## Protein content of Merkel cell carcinoma patient-derived xenograft tumours in vehicle-treated mice [1-281 of 10681]

Merkel cell carcinoma is an aggressive neuroendocrine skin cancer, often driven by integrated Merkel cell polyomavirus. Tumour tissue from a patient was grown in mice, and these tumours are the vehicle-treated controls from a study of an MDM2 degrader. Half of each tumour was homogenised whole in RIPA buffer and analysed by label-free mass spectrometry.

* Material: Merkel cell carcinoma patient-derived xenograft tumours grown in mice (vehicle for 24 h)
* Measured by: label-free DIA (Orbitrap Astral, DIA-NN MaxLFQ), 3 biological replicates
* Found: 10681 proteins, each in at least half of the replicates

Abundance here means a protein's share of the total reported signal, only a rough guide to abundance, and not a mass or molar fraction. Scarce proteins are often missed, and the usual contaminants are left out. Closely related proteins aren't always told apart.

| Symbol | Accession | Protein name | Abundance (ppm) |
| --- | --- | --- | --- |
| H3-3A | P84243 | Histone H3.3 | 23000 |
| H2AX | P16104 | Histone H2AX | 18000 |
| H2BC26 | Q8N257 | Histone H2B type 3-B | 14000 |
| H2BC12L | P57053 | Histone H2B type F-S | 12000 |
| H4C1 | P62805 | Histone H4 | 11000 |
| H1-2 | P16403 | Histone H1.2 | 9300 |
| ACTG1 | P63261 | Actin, cytoplasmic 2 | 7300 |
| CFL1 | P23528 | Cofilin-1 | 6100 |
| HNRNPA2B1 | P22626 | Heterogeneous nuclear ribonucleoproteins A2/B1 | 4500 |
| TUBA4A | P68366 | Tubulin alpha-4A chain | 4400 |
| EEF1A2 | Q05639 | Elongation factor 1-alpha 2 | 4300 |
| H1-5 | P16401 | Histone H1.5 | 4200 |
| GAPDH | P04406 | Glyceraldehyde-3-phosphate dehydrogenase | 4100 |
| RPS27A | P62979 | Ubiquitin-ribosomal protein eS31 fusion protein | 4000 |
| YWHAG | P61981 | 14-3-3 protein gamma | 3900 |
| ENO1 | P06733 | Alpha-enolase | 3900 |
| TUBB3 | Q13509 | Tubulin beta-3 chain | 3800 |
| PPIA | P62937 | Peptidyl-prolyl cis-trans isomerase A | 3400 |
| TPI1 | P60174 | Triosephosphate isomerase | 3400 |
| HSP90AA1 | P07900 | Heat shock protein HSP 90-alpha | 3400 |
| STMN1 | P16949 | Stathmin | 3100 |
| TUBB4B | P68371 | Tubulin beta-4B chain | 3100 |
| HSPD1 | P10809 | 60 kDa heat shock protein, mitochondrial | 3000 |
| TUBB | P07437 | Tubulin beta chain | 3000 |
| HSPA8 | P11142 | Heat shock cognate 71 kDa protein | 3000 |
| RAN | P62826 | GTP-binding nuclear protein Ran | 2900 |
| SLC25A5 | P05141 | ADP/ATP translocase 2 | 2700 |
| KRT8 | P05787 | Keratin, type II cytoskeletal 8 | 2700 |
| ALDOA | P04075 | Fructose-bisphosphate aldolase A | 2700 |
| EIF5A | P63241 | Eukaryotic translation initiation factor 5A-1 | 2600 |
| HNRNPU | Q00839 | Heterogeneous nuclear ribonucleoprotein U | 2500 |
| TXN | P10599 | Thioredoxin | 2400 |
| HSP90AB1 | P08238 | Heat shock protein HSP 90-beta | 2300 |
| TUBA1C | Q9BQE3 | Tubulin alpha-1C chain | 2300 |
| PEBP1 | P30086 | Phosphatidylethanolamine-binding protein 1 | 2300 |
| SFPQ | P23246 | Splicing factor, proline- and glutamine-rich | 2300 |
| NPM1 | P06748 | Nucleophosmin | 2200 |
| NCL | P19338 | Nucleolin | 2200 |
| HNRNPC | P07910 | Heterogeneous nuclear ribonucleoproteins C1/C2 | 2100 |
| HNRNPD | Q14103 | Heterogeneous nuclear ribonucleoprotein D0 | 2100 |
| YWHAE | P62258 | 14-3-3 protein epsilon | 2100 |
| CKB | P12277 | Creatine kinase B-type | 2100 |
| CLIC1 | O00299 | Chloride intracellular channel protein 1 | 2100 |
| PRDX2 | P32119 | Peroxiredoxin-2 | 2100 |
| PFN1 | P07737 | Profilin-1 | 2000 |
| PRDX1 | Q06830 | Peroxiredoxin-1 | 2000 |
| EEF1A1/EEF1A1P5 | P68104 | Elongation factor 1-alpha 1 | 1900 |
| GSTP1 | P09211 | Glutathione S-transferase P | 1900 |
| RPS23 | P62266 | Small ribosomal subunit protein uS12 | 1900 |
| RPL3 | P39023 | Large ribosomal subunit protein uL3 | 1800 |
| PKM | P14618 | Pyruvate kinase PKM | 1800 |
| SRP14 | P37108 | Signal recognition particle 14 kDa protein | 1800 |
| EEF2 | P13639 | Elongation factor 2 | 1800 |
| PCBP1 | Q15365 | Poly(rC)-binding protein 1 | 1800 |
| CALM1/CALM2/CALM3 | P0DP23 | Calmodulin-1 | 1800 |
| YWHAZ | P63104 | 14-3-3 protein zeta/delta | 1800 |
| PGK1 | P00558 | Phosphoglycerate kinase 1 | 1800 |
| ATP5F1B | P06576 | ATP synthase F(1) complex subunit beta, mitochondrial | 1700 |
| HSPA5 | P11021 | Endoplasmic reticulum chaperone BiP | 1700 |
| RPL24 | P83731 | Large ribosomal subunit protein eL24 | 1700 |
| RPSA | P08865 | Small ribosomal subunit protein uS2 | 1700 |
| HNRNPA1 | P09651 | Heterogeneous nuclear ribonucleoprotein A1 | 1700 |
| HSPA6 | P17066 | Heat shock 70 kDa protein 6 | 1700 |
| DPYSL3 | Q14195 | Dihydropyrimidinase-related protein 3 | 1600 |
| HNRNPH1 | P31943 | Heterogeneous nuclear ribonucleoprotein H | 1600 |
| NME2 | P22392 | Nucleoside diphosphate kinase B | 1600 |
| HNRNPM | P52272 | Heterogeneous nuclear ribonucleoprotein M | 1600 |
| PCBP2 | Q15366 | Poly(rC)-binding protein 2 | 1600 |
| HMGB1 | P09429 | High mobility group protein B1 | 1600 |
| RPL10A | P62906 | Large ribosomal subunit protein uL1 | 1500 |
| CCER2 | I3L3R5 | Coiled-coil domain-containing glutamate-rich protein 2 | 1500 |
| COX5B | P10606 | Cytochrome c oxidase subunit 5B, mitochondrial | 1500 |
| HNRNPK | P61978 | Heterogeneous nuclear ribonucleoprotein K | 1500 |
| HSPE1 | P61604 | 10 kDa heat shock protein, mitochondrial | 1500 |
| ILF3 | Q12906 | Interleukin enhancer-binding factor 3 | 1500 |
| KHDRBS1 | Q07666 | KH domain-containing, RNA-binding, signal transduction-associated protein 1 | 1500 |
| CKMT1A | P12532 | Creatine kinase U-type, mitochondrial | 1500 |
| SRP9 | P49458 | Signal recognition particle 9 kDa protein | 1400 |
| RPLP2 | P05387 | Large ribosomal subunit protein P2 | 1400 |
| H1-0 | P07305 | Histone H1.0 | 1400 |
| RCC2 | Q9P258 | Protein RCC2 | 1400 |
| PTBP1 | P26599 | Polypyrimidine tract-binding protein 1 | 1400 |
| RANBP1 | P43487 | Ran-specific GTPase-activating protein | 1400 |
| CCT8 | P50990 | T-complex protein 1 subunit theta | 1300 |
| HMGB2 | P26583 | High mobility group protein B2 | 1300 |
| RPL4 | P36578 | Large ribosomal subunit protein uL4 | 1300 |
| HSP90B1 | P14625 | Endoplasmin | 1300 |
| ACTR5 | Q9H9F9 | Actin-related protein 5 | 1300 |
| HNRNPL | P14866 | Heterogeneous nuclear ribonucleoprotein L | 1300 |
| LDHA | P00338 | L-lactate dehydrogenase A chain | 1300 |
| SLC25A3 | Q00325 | Solute carrier family 25 member 3 | 1300 |
| RPL26 | P61254 | Large ribosomal subunit protein uL24 | 1300 |
| SRSF3 | P84103 | Serine/arginine-rich splicing factor 3 | 1200 |
| H2AC21 | Q8IUE6 | Histone H2A type 2-B | 1200 |
| ATP5F1A | P25705 | ATP synthase F(1) complex subunit alpha, mitochondrial | 1200 |
| SNRPGP15/SNRPG | A8MWD9 | Putative small nuclear ribonucleoprotein G-like protein 15 | 1200 |
| HNRNPAB | Q99729 | Heterogeneous nuclear ribonucleoprotein A/B | 1200 |
| MACROH2A1 | O75367 | Core histone macro-H2A.1 | 1200 |
| RPS11 | P62280 | Small ribosomal subunit protein uS17 | 1200 |
| RPS4X | P62701 | Small ribosomal subunit protein eS4, X isoform | 1200 |
| XRCC6 | P12956 | X-ray repair cross-complementing protein 6 | 1200 |
| HNRNPDL | O14979 | Heterogeneous nuclear ribonucleoprotein D-like | 1200 |
| RPS25 | P62851 | Small ribosomal subunit protein eS25 | 1200 |
| RPL35 | P42766 | Large ribosomal subunit protein uL29 | 1100 |
| RPS3A | P61247 | Small ribosomal subunit protein eS1 | 1100 |
| RPL10 | P27635 | Large ribosomal subunit protein uL16 | 1100 |
| CS | O75390 | Citrate synthase, mitochondrial | 1100 |
| RPS7 | P62081 | Small ribosomal subunit protein eS7 | 1100 |
| RPL22 | P35268 | Large ribosomal subunit protein eL22 | 1100 |
| MIF | P14174 | Macrophage migration inhibitory factor | 1100 |
| NONO | Q15233 | Non-POU domain-containing octamer-binding protein | 1100 |
| RPL35A | P18077 | Large ribosomal subunit protein eL33 | 1100 |
| MDH1 | P40925 | Malate dehydrogenase, cytoplasmic | 1100 |
| RPL6 | Q02878 | Large ribosomal subunit protein eL6 | 1100 |
| SRSF7 | Q16629 | Serine/arginine-rich splicing factor 7 | 1100 |
| RPL13 | P26373 | Large ribosomal subunit protein eL13 | 1100 |
| PDIA3 | P30101 | Protein disulfide-isomerase A3 | 1100 |
| DDX5 | P17844 | Probable ATP-dependent RNA helicase DDX5 | 1000 |
| RPL7A | P62424 | Large ribosomal subunit protein eL8 | 1000 |
| MDH2 | P40926 | Malate dehydrogenase, mitochondrial | 1000 |
| ELAVL1 | Q15717 | ELAV-like protein 1 | 1000 |
| CPE | P16870 | Carboxypeptidase E | 1000 |
| UCHL1 | P09936 | Ubiquitin carboxyl-terminal hydrolase isozyme L1 | 1000 |
| RPS19 | P39019 | Small ribosomal subunit protein eS19 | 1000 |
| RPL7 | P18124 | Large ribosomal subunit protein uL30 | 1000 |
| PARK7 | Q99497 | Parkinson disease protein 7 | 1000 |
| SUMO2 | P61956 | Small ubiquitin-related modifier 2 | 1000 |
| KPNB1 | Q14974 | Importin subunit beta-1 | 1000 |
| TSPO | P30536 | Translocator protein | 1000 |
| RPL30 | P62888 | Large ribosomal subunit protein eL30 | 1000 |
| HSPA9 | P38646 | Stress-70 protein, mitochondrial | 1000 |
| HNRNPA3 | P51991 | Heterogeneous nuclear ribonucleoprotein A3 | 1000 |
| GPI | P06744 | Glucose-6-phosphate isomerase | 1000 |
| HSPA2 | P54652 | Heat shock-related 70 kDa protein 2 | 990 |
| EEF1D | P29692 | Elongation factor 1-delta | 990 |
| LDHB | P07195 | L-lactate dehydrogenase B chain | 990 |
| SRSF2 | Q01130 | Serine/arginine-rich splicing factor 2 | 990 |
| PSMC4 | P43686 | 26S proteasome regulatory subunit 6B | 990 |
| RPL37A | P61513 | Large ribosomal subunit protein eL43 | 980 |
| MCM2 | P49736 | DNA replication licensing factor MCM2 | 980 |
| UBR1 | Q8IWV7 | E3 ubiquitin-protein ligase UBR1 | 980 |
| RPS6 | P62753 | Small ribosomal subunit protein eS6 | 980 |
| RPS3 | P23396 | Small ribosomal subunit protein uS3 | 970 |
| EZR | P15311 | Ezrin | 970 |
| GOT2 | P00505 | Aspartate aminotransferase, mitochondrial | 970 |
| ERH | P84090 | Enhancer of rudimentary homolog | 970 |
| RPL23A | P62750 | Large ribosomal subunit protein uL23 | 950 |
| TKT | P29401 | Transketolase | 950 |
| TAF15 | Q92804 | TATA-binding protein-associated factor 2N | 950 |
| TAGLN2 | P37802 | Transgelin-2 | 950 |
| TXNRD1 | Q16881 | Thioredoxin reductase 1, cytoplasmic | 950 |
| RPS28 | P62857 | Small ribosomal subunit protein eS28 | 950 |
| PRDX5 | P30044 | Peroxiredoxin-5, mitochondrial | 940 |
| PARP1 | P09874 | Poly [ADP-ribose] polymerase 1 | 930 |
| VDAC1 | P21796 | Non-selective voltage-gated ion channel VDAC1 | 930 |
| P4HB | P07237 | Protein disulfide-isomerase | 930 |
| EEF1G | P26641 | Elongation factor 1-gamma | 920 |
| RPL18 | Q07020 | Large ribosomal subunit protein eL18 | 920 |
| FH | P07954 | Fumarate hydratase, mitochondrial | 920 |
| SSB | P05455 | Lupus La protein | 920 |
| SET | Q01105 | Protein SET | 910 |
| RPL27A | P46776 | Large ribosomal subunit protein uL15 | 910 |
| RPS15A | P62244 | Small ribosomal subunit protein uS8 | 910 |
| RPS2 | P15880 | Small ribosomal subunit protein uS5 | 900 |
| PCNA | P12004 | Proliferating cell nuclear antigen | 900 |
| SMAP | O00193 | Small acidic protein | 900 |
| GNB2 | P62879 | Guanine nucleotide-binding protein G(I)/G(S)/G(T) subunit beta-2 | 900 |
| GTF2I | P78347 | General transcription factor II-I | 890 |
| ATP5MG | O75964 | ATP synthase F(0) complex subunit g, mitochondrial | 880 |
| RPS18 | P62269 | Small ribosomal subunit protein uS13 | 880 |
| VIM | P08670 | Vimentin | 870 |
| SRSF6 | Q13247 | Serine/arginine-rich splicing factor 6 | 870 |
| EEF1B2 | P24534 | Elongation factor 1-beta | 870 |
| HNRNPLL | Q8WVV9 | Heterogeneous nuclear ribonucleoprotein L-like | 860 |
| LMNB1 | P20700 | Lamin-B1 | 860 |
| YWHAB | P31946 | 14-3-3 protein beta/alpha | 860 |
| RPL29 | P47914 | Large ribosomal subunit protein eL29 | 860 |
| RBMX | P38159 | RNA-binding motif protein, X chromosome | 860 |
| RPS12 | P25398 | Small ribosomal subunit protein eS12 | 850 |
| RPS27L | Q71UM5 | Ribosomal protein eS27-like | 850 |
| RPS5 | P46782 | Small ribosomal subunit protein uS7 | 840 |
| RPL14 | P50914 | Large ribosomal subunit protein eL14 | 840 |
| UBE2N | P61088 | Ubiquitin-conjugating enzyme E2 N | 840 |
| KRT19 | P08727 | Keratin, type I cytoskeletal 19 | 830 |
| SOD1 | P00441 | Superoxide dismutase [Cu-Zn] | 830 |
| DHX9 | Q08211 | ATP-dependent RNA helicase A | 830 |
| ACTN4 | O43707 | Alpha-actinin-4 | 830 |
| HNRNPA0 | Q13151 | Heterogeneous nuclear ribonucleoprotein A0 | 830 |
| RPS26 | P62854 | Small ribosomal subunit protein eS26 | 830 |
| RBM3 | P98179 | RNA-binding protein 3 | 820 |
| DDX17 | Q92841 | Probable ATP-dependent RNA helicase DDX17 | 820 |
| UBA1 | P22314 | Ubiquitin-like modifier-activating enzyme 1 | 820 |
| RPL11 | P62913 | Large ribosomal subunit protein uL5 | 810 |
| RPL19 | P84098 | Large ribosomal subunit protein eL19 | 810 |
| RPL34 | P49207 | Large ribosomal subunit protein eL34 | 810 |
| PA2G4 | Q9UQ80 | Proliferation-associated protein 2G4 | 800 |
| IDH2 | P48735 | Isocitrate dehydrogenase [NADP], mitochondrial | 800 |
| SH3BGRL3 | Q9H299 | SH3 domain-binding glutamic acid-rich-like protein 3 | 800 |
| BANF1 | O75531 | Barrier-to-autointegration factor | 790 |
| XRCC5 | P13010 | X-ray repair cross-complementing protein 5 | 790 |
| HADH | Q16836 | Hydroxyacyl-coenzyme A dehydrogenase, mitochondrial | 790 |
| RPL8 | P62917 | Large ribosomal subunit protein uL2 | 790 |
| RPS16 | P62249 | Small ribosomal subunit protein uS9 | 790 |
| RPA2 | P15927 | Replication protein A 32 kDa subunit | 780 |
| RAB1A | P62820 | Ras-related protein Rab-1A | 780 |
| COX5A | P20674 | Cytochrome c oxidase subunit 5A, mitochondrial | 780 |
| CRIP1 | P50238 | Cysteine-rich protein 1 | 780 |
| RPL32 | P62910 | Large ribosomal subunit protein eL32 | 770 |
| TALDO1 | P37837 | Transaldolase | 770 |
| CCT4 | P50991 | T-complex protein 1 subunit delta | 770 |
| RPL9 | P32969 | Large ribosomal subunit protein uL6 | 770 |
| ANXA5 | P08758 | Annexin A5 | 760 |
| PMPCB | O75439 | Mitochondrial-processing peptidase subunit beta | 760 |
| TBCA | O75347 | Tubulin-specific chaperone A | 760 |
| KHSRP | Q92945 | Far upstream element-binding protein 2 | 760 |
| CALR | P27797 | Calreticulin | 760 |
| CSNK2A1 | P68400 | Casein kinase II subunit alpha | 760 |
| RPL15 | P61313 | Large ribosomal subunit protein eL15 | 750 |
| ACTR3 | P61158 | Actin-related protein 3 | 750 |
| ARHGDIA | P52565 | Rho GDP-dissociation inhibitor 1 | 750 |
| MCM3 | P25205 | DNA replication licensing factor MCM3 | 750 |
| RACK1 | P63244 | Small ribosomal subunit protein RACK1 | 750 |
| RPS21 | P63220 | Small ribosomal subunit protein eS21 | 750 |
| ILF2 | Q12905 | Interleukin enhancer-binding factor 2 | 750 |
| TUBB2B | Q9BVA1 | Tubulin beta-2B chain | 740 |
| HNRNPUL2 | Q1KMD3 | Heterogeneous nuclear ribonucleoprotein U-like protein 2 | 740 |
| SRRT | Q9BXP5 | Serrate RNA effector molecule homolog | 740 |
| CIRBP | Q14011 | Cold-inducible RNA-binding protein | 740 |
| PHGDH | O43175 | D-3-phosphoglycerate dehydrogenase | 740 |
| RPS8 | P62241 | Small ribosomal subunit protein eS8 | 740 |
| SNRNP70 | P08621 | U1 small nuclear ribonucleoprotein 70 kDa | 730 |
| PRPF19 | Q9UMS4 | Pre-mRNA-processing factor 19 | 720 |
| FUS | P35637 | RNA-binding protein FUS | 720 |
| CLTC | Q00610 | Clathrin heavy chain 1 | 720 |
| EIF4A1 | P60842 | Eukaryotic initiation factor 4A-I | 720 |
| PGAM1 | P18669 | Phosphoglycerate mutase 1 | 720 |
| ACLY | P53396 | ATP-citrate synthase | 710 |
| H2AZ1 | P0C0S5 | Histone H2A.Z | 710 |
| MTHFD1 | P11586 | C-1-tetrahydrofolate synthase, cytoplasmic | 710 |
| YWHAQ | P27348 | 14-3-3 protein theta | 710 |
| AHCY | P23526 | Adenosylhomocysteinase | 710 |
| RPS10 | P46783 | Small ribosomal subunit protein eS10 | 710 |
| FEN1 | P39748 | Flap endonuclease 1 | 700 |
| KRT18 | P05783 | Keratin, type I cytoskeletal 18 | 700 |
| TPM3 | P06753 | Tropomyosin alpha-3 chain | 700 |
| OXCT1 | P55809 | Succinyl-CoA:3-ketoacid coenzyme A transferase 1, mitochondrial | 700 |
| GDI2 | P50395 | Rab GDP dissociation inhibitor beta | 690 |
| PHB2 | Q99623 | Prohibitin-2 | 690 |
| DYNLL1 | P63167 | Dynein light chain 1, cytoplasmic | 680 |
| RPN2 | P04844 | Dolichyl-diphosphooligosaccharide--protein glycosyltransferase subunit 2 | 680 |
| PHF5A | Q7RTV0 | PHD finger-like domain-containing protein 5A | 680 |
| COX4I1 | P13073 | Cytochrome c oxidase subunit 4 isoform 1, mitochondrial | 680 |
| RPL13A | P40429 | Large ribosomal subunit protein uL13 | 680 |
| UBL5 | Q9BZL1 | Ubiquitin-like protein 5 | 680 |
| U2AF2 | P26368 | Splicing factor U2AF 65 kDa subunit | 680 |
| LMF2 | Q9BU23 | Lipase maturation factor 2 | 680 |
| SRSF1 | Q07955 | Serine/arginine-rich splicing factor 1 | 680 |
| PSMD3 | O43242 | 26S proteasome non-ATPase regulatory subunit 3 | 680 |
| HDAC1 | Q13547 | Histone deacetylase 1 | 680 |
| ATP1A1 | P05023 | Sodium/potassium-transporting ATPase subunit alpha-1 | 670 |
| ENO2 | P09104 | Gamma-enolase | 670 |
| RPS29 | P62273 | Small ribosomal subunit protein uS14 | 670 |
| RTN3 | O95197 | Reticulon-3 | 670 |
| MATR3 | P43243 | Matrin-3 | 670 |
| DDX3X | O00571 | ATP-dependent RNA helicase DDX3X | 670 |
| PHB1 | P35232 | Prohibitin 1 | 660 |
| COX6C | P09669 | Cytochrome c oxidase subunit 6C | 660 |
| PSIP1 | O75475 | PC4 and SFRS1-interacting protein | 660 |
| MCM6 | Q14566 | DNA replication licensing factor MCM6 | 660 |
| RPL21 | P46778 | Large ribosomal subunit protein eL21 | 650 |
| RHOA | P61586 | Transforming protein RhoA | 650 |
| HNRNPR | O43390 | Heterogeneous nuclear ribonucleoprotein R | 650 |
| PRPS1 | P60891 | Ribose-phosphate pyrophosphokinase 1 | 650 |
| PRKDC | P78527 | DNA-dependent protein kinase catalytic subunit | 640 |
| RPL23 | P62829 | Large ribosomal subunit protein uL14 | 640 |
| RAB15 | P59190 | Ras-related protein Rab-15 | 640 |
| HINT1 | P49773 | Adenosine 5'-monophosphoramidase HINT1 | 640 |
| TRIM28 | Q13263 | Transcription intermediary factor 1-beta | 640 |
| FUBP1 | Q96AE4 | Far upstream element-binding protein 1 | 630 |
| TRAP1 | Q12931 | Heat shock protein 75 kDa, mitochondrial | 630 |
| HSPA1A/HSPA1B | P0DMV8 | Heat shock 70 kDa protein 1A | 630 |

Besides histones, glycolytic enzymes and chaperones, the upper ranks hold proteins typical of neuroendocrine and Merkel cells, such as tubulin beta-3 (TUBB3), stathmin, elongation factor 1-alpha 2 (EEF1A2), creatine kinase B and the simple-epithelial keratin KRT8. The peptides were matched only to human sequences, so proteins from the mouse host stroma, blood and skin can appear under their human names. Such non-tumour proteins rank very high: skeletal-muscle actin (ACTA1), haemoglobin, the epidermal galectin-7 and serum albumin all outrank tumour markers such as TUBB3. The samples therefore contain substantial admixed muscle, blood and skin tissue.